== Small ribosomal subunit protein eS26 (Rps26) in Rattus norvegicus ==

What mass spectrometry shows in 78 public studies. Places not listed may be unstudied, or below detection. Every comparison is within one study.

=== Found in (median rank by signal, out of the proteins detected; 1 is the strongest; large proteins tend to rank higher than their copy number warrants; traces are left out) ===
* submandibular gland | #95 of 4700 (1 study)
* cultured neuronal cells | #170 of 6300 (1 study)
* heart primordium | #240 of 7200 (1 study)
* spleen | #170 of 2600 (1 study)
* bone marrow mesenchymal stromal cells | #320 of 7300 (1 study)
* lung | #280 of 5100 (3 studies, 180 to 4900)
* primitive heart tube | #350 of 7100 (1 study)
* testis | #250 of 3000 (4 studies, 140 to 1000)
* skeletal muscle | #250 of 2600 (2 studies, 240 to 260)
* PC12 cells | #310 of 3700 (2 studies, 300 to 310)
* blood | #190 of 1400 (1 study)
* C6 cells | #230 of 1300 (1 study)
* thymus | #400 of 3800 (1 study)
* oligodendrocyte precursor cells | #430 of 3400 (1 study)
* primary hepatocytes | #440 of 2200 (1 study)
* atrial cardiomyocytes | #640 of 4400 (1 study)
* INS-1 cells | #710 of 5000 (1 study)
* INS-1E cells | #830 of 6300 (2 studies, 270 to 1400)
* INS-1 832/13 cells | #600 of 3200 (1 study)
* muscle | #410 of 1400 (1 study)
* kidney | #690 of 4000 (6 studies, 260 to 4400)
* cerebellum molecular layer | #800 of 5100 (1 study)
* cerebellar white matter | #790 of 4900 (1 study)
* cardiomyocytes | #720 of 3000 (3 studies, 700 to 1200)
* ovary | #660 of 2400 (1 study)
* NR8383 cells | #1100 of 6000 (1 study)
* RCS cells | #840 of 3400 (1 study)
* spinal cord | #1000 of 4900 (3 studies, 430 to 2100)
* liver | #860 of 3300 (12 studies, middle half 490 to 1200)
* cortical neurons | #1000 of 4700 (1 study)
* heart | #1100 of 4300 (8 studies, middle half 640 to 2300)
* trigeminal ganglion | #1200 of 4800 (1 study)
* astrocytes | #1100 of 3700 (1 study)
* cardiomyocyte-neuron co-culture | #930 of 2500 (1 study)
* cardiac fibroblasts | #1000 of 2800 (1 study)
* bronchoalveolar lavage fluid | #680 of 1100 (1 study)
* right ventricle | #670 of 1000 (1 study)
* neocortex | #1400 of 3300 (1 study)
* spinal dorsal horn | #1100 of 1700 (1 study)
* medial prefrontal cortex | #1800 of 4500 (1 study)
* brain | #1500 of 3000 (6 studies, 380 to 2000)
* hippocampus | #1900 of 4800 (7 studies, 720 to 2500)
* heart ventricle | #1300 of 2100 (1 study)
* colon | #1200 of 1800 (1 study)
* medial amygdala | #2100 of 4500 (1 study)
* heart left ventricle | #1900 of 3100 (2 studies, 1700 to 2200)
* frontal cortex | #3000 of 5800 (2 studies, 1900 to 4100)
* glomerulus | #3600 of 6200 (1 study)

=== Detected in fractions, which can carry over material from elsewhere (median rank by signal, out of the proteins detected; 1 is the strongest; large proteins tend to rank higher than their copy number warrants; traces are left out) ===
* INS-1E cells, nucleus | #150 of 9300 (1 study)
* INS-1E cells, membranes | #220 of 9300 (1 study)
* cultured neuronal cells, culture medium | #200 of 2900 (1 study)
* INS-1E cells, cytoplasm | #430 of 6800 (1 study)
* brain, synaptic vesicles | #460 of 3200 (1 study)
* spermatids, manchette | #360 of 1700 (1 study)
* L6 myoblasts, membranes | #850 of 6200 (1 study)

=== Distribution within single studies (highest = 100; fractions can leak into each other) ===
* fractions of INS-1E cells: nucleus 100, membranes 36, whole 30, cytoplasm 25

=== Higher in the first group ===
* rat alveolar macrophage NR8383 cells; iE-DAP with CDX vs iE-DAP alone: 2.1x (n=4)

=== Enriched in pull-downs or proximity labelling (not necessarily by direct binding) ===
* RNA-interactome-capture pull-downs from cultured neonatal rat cardiomyocytes; UV crosslinked vs non-crosslinked, phenylephrine-treated cells: 29x (n=2)
* pull-downs from primary rat cortical neuron cultures; Lys63-ubiquitin pull-down vs control pull-down: 6.5x (n=3)
* RFP-Trap pull-downs from neonatal rat ventricular myocytes; PDE3A1-mCherry pull-down vs mCherry alone: 2.8x (n=3)

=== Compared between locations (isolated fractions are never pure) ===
* Rattus norvegicus; brain vs liver: 1.6x lower (n=3)
* femoral bone tissue of rats; defect callus with scaffold vs contralateral bone, diabetic rats, 21 days: 1.4x higher (n=4)
* Rattus norvegicus INS-1E cells; nucleus vs total lysate: 3.1x higher (n=3)
* Rattus norvegicus; kidney vs liver: 1.6x lower (n=3)
* Rattus norvegicus; lung vs kidney: 1.8x lower (n=4)
* Rattus norvegicus; skeletal muscle vs liver, both fresh frozen: 3x lower (n=4)
* Rattus norvegicus; testis vs liver, both fresh frozen: 1.7x lower (n=4)